PG 16:0_17:0

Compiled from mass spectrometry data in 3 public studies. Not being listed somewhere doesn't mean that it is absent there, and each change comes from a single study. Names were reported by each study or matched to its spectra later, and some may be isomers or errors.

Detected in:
- basal ganglia (Mus musculus) | 2 studies
- cerebellum (Mus musculus) | 2 studies
- cerebral cortex (Mus musculus) | 2 studies
- hippocampus (Mus musculus) | 2 studies
- hypothalamus (Mus musculus) | 2 studies
- medulla (Mus musculus) | 2 studies
- midbrain (Mus musculus) | 2 studies
- olfactory bulb (Mus musculus) | 2 studies
- pons (Mus musculus) | 2 studies
- thalamus (Mus musculus) | 2 studies
- cultured cells (Mycoplasma mycoides) | 1 study

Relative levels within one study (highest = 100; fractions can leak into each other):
- Mus musculus: cerebral cortex 100, olfactory bulb 69, midbrain 67, hippocampus 58, down to cerebellum 20

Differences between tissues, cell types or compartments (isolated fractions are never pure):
- cerebellum vs cerebral cortex — brain regions of 92-week-old wild-type C57BL/6N mice — 5.1× lower (n=16)